**Homo sapiens IGHD, Immunoglobulin heavy constant delta**

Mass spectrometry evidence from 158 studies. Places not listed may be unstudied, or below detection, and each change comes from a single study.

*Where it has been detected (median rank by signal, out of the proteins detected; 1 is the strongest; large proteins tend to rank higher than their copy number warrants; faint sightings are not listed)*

* surgical drain fluid — #170 of 1700 (1 study)
* synovial fluid — #120 of 400 (2 studies, 86 to 150)
* mural thrombus — #280 of 1700 (1 study)
* blood serum — #140 of 360 (25 studies, middle half 130 to 200)
* blood plasma — #150 of 360 (38 studies, middle half 120 to 190)
* tonsil — #580 of 5000 (1 study)
* drain fluid — #330 of 1500 (1 study)
* bronchoalveolar lavage fluid — #390 of 1800 (5 studies, 200 to 3100)
* seroma fluid — #130 of 210 (1 study)
* gingival crevicular fluid — #280 of 880 (1 study)
* blood plasma (Homo sapiens with Severe acute respiratory syndrome coronavirus 2) — #170 of 290 (1 study)
* gingival crevicular fluid (Homo sapiens with microbial community) — #480 of 2500 (1 study)
* nasal secretions — #370 of 1400 (1 study)
* blood — #330 of 950 (1 study)
* carotid atherosclerotic plaque — #770 of 4400 (1 study)
* dermal interstitial fluid — #430 of 1300 (1 study)
* amniotic fluid — #510 of 1700 (2 studies, 440 to 590)
* sputum — #400 of 960 (1 study)
* naive B cells — #750 of 3300 (2 studies, 390 to 1100)
* olfactory mucosa — #770 of 3300 (1 study)
* tear fluid — #790 of 3000 (3 studies, 600 to 1200)
* inner annulus fibrosus — #450 of 970 (1 study)
* cerebrospinal fluid — #460 of 1000 (12 studies, middle half 390 to 600)
* aqueous humor — #560 of 1300 (2 studies, 480 to 630)
* B cells — #1000 of 4400 (2 studies, 440 to 1600)
* sonicate fluid — #720 of 1900 (2 studies, 200 to 1200)
* outer annulus fibrosus — #650 of 1500 (1 study)
* nucleus pulposus — #490 of 830 (1 study)
* saliva — #570 of 900 (1 study)
* thrombus — #1000 of 2300 (1 study)
* mitral valve — #1200 of 3000 (1 study)
* chronic lymphocytic leukemia cells — #1400 of 3800 (3 studies, 890 to 1700)
* skin — #1300 of 2900 (4 studies, 740 to 1900)
* lung tumor — #2000 of 5700 (4 studies, 870 to 4100)
* ovary — #1300 of 2300 (1 study)
* thoracic aorta — #2400 of 6800 (1 study)
* myocardium — #2300 of 6000 (1 study)
* decidua — #1300 of 1900 (1 study)
* peripheral blood mononuclear cells — #2300 of 5700 (2 studies, 840 to 3700)
* kidney — #1600 of 2900 (1 study)
* urinary bladder — #2100 of 4600 (1 study)
* oral squamous cell carcinoma — #2200 of 4600 (1 study)
* blood platelets — #1800 of 3000 (2 studies, 930 to 2700)
* breast — #1800 of 2600 (1 study)
* stratum corneum — #2100 of 3500 (1 study)
* lung — #2600 of 4600 (2 studies, 2300 to 3000)
* jejunal mucosa — #3200 of 6400 (1 study)
* temporal artery — #2700 of 4200 (1 study)
* adrenal gland — #3400 of 6900 (2 studies, 2000 to 4800)
* pancreatic tumor — #3700 of 7600 (1 study)
* occipital artery — #2800 of 4200 (1 study)
* liver metastasis — #3600 of 7000 (1 study)
* Burkitt lymphoma tumor — #3000 of 4900 (1 study)
* JeKo-1 cells — #3300 of 5500 (1 study)
* ovarian tumor — #4300 of 8900 (1 study)
* HUVEC — #3000 of 4300 (1 study)
* kidney tubulointerstitium — #3900 of 6800 (1 study)
* melanoma — #3400 of 4800 (1 study)
* pleura — #3600 of 5500 (1 study)
* OCI-Ly1 cells — #4600 of 7900 (1 study)
* brain — #4300 of 6300 (1 study)
* colorectal tumor — #6900 of 10000 (1 study)

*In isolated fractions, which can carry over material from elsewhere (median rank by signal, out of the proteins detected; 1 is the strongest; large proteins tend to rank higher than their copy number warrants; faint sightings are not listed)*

* B cells, cell surface — #17 of 380 (1 study)
* B cells, cell surface (Homo sapiens with Human gammaherpesvirus 4) — #70 of 410 (1 study)
* blood plasma, depleted of abundant proteins — #130 of 840 (5 studies, 90 to 720)
* blood serum, extracellular vesicles (Homo sapiens with Mycobacterium tuberculosis) — #94 of 390 (1 study)
* blood serum, extracellular vesicles — #160 of 580 (2 studies, 100 to 210)
* BJAB cells, cell surface — #220 of 940 (1 study)
* fibroblasts, culture medium — #390 of 1300 (1 study)
* PC-3 cells, extracellular vesicles — #860 of 3600 (1 study)

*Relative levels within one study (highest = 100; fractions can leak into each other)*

* EBV B lymphoblastoid cells cell surface 100, KOPN-8 cells cell surface 27, RS4;11 cells cell surface 24
* COG-LL-319h cells 100, TANOUE cells 77, KOPN-8 cells 73, COG-LL-402h cells 41, down to A3 cells 2
* fractions of blood plasma: whole 100, extracellular vesicles 73, depleted of abundant proteins 4

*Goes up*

* serum from infants in a mother-infant cohort; 12 months of age vs 3 months of age: 2.2x (n=22)
* human OCI-Ly18 diffuse large B cell lymphoma cells; DOT1L inhibitor plus EZH2 inhibitor vs DMSO: 5.9x (n=4)
* human OCI-Ly8 diffuse large B cell lymphoma cells; DOT1L inhibitor plus EZH2 inhibitor vs DMSO: 1.6x (n=4)
* sonicate fluid from arthroplasty components removed at revision surgery from people; periprosthetic joint infection vs non-infectious arthroplasty failure: 2.1x (n=24)
* human SU-DHL-6 diffuse large B cell lymphoma cells; EZH2 inhibitor vs DMSO: 1.6x (n=4)
* human SU-DHL-6 diffuse large B cell lymphoma cells; DOT1L inhibitor plus EZH2 inhibitor vs DMSO: 2.2x (n=4)
* urine of adult people; CKD stage 5 vs CKD stage 1: 4.5x (n=9)
* urine of people in living kidney transplantation; recipients 4 weeks after transplantation vs donors before transplantation: 3.2x (n=23)

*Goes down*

* adrenal gland tissue from children; adrenocortical tumour vs normal adrenal tissue: 2.3x (n=32)
* primary B cells isolated from human peripheral blood and cultured; EBV infection (2 days) vs uninfected: 4x (n=3)
* primary B cells isolated from human peripheral blood and cultured; EBV infection (4 days) vs uninfected: 2.8x (n=3)
* primary B cells isolated from human peripheral blood and cultured; EBV infection (7 days) vs uninfected: 1.5x (n=3)
* primary chronic lymphocytic leukemia B cells from peripheral blood of patients, cultured ex vivo; 12 h after BCR stimulation vs before stimulation: 2.7x (n=6)
* primary chronic lymphocytic leukemia B cells from peripheral blood of patients, cultured ex vivo; 24 h after BCR stimulation vs before stimulation: 6.2x (n=6)
* human JeKo-1 mantle cell lymphoma cells with CRISPR activation; CTL019 CAR-T cells (3 days) vs no CAR-T cells, non-targeting control: 2.2x (n=3)

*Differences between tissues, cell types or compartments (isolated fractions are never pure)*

* Homo sapiens ascites; EV-rich SEC fraction vs bulk protein SEC fraction: 5x lower (n=12)
* Homo sapiens blood serum; IgA1 immune complex fraction vs monomeric IgA1 fraction: 23x lower (n=11)
* Homo sapiens blood serum; polymeric IgA1 fraction vs monomeric IgA1 fraction: 17x lower (n=9)
* Homo sapiens; CD8+ T cells vs B cells: quantified only in B cells (n=4)
* Homo sapiens cell surface; RS4;11 B-ALL cells vs EBV B lymphoblastoid cells: 3.4x lower (n=3)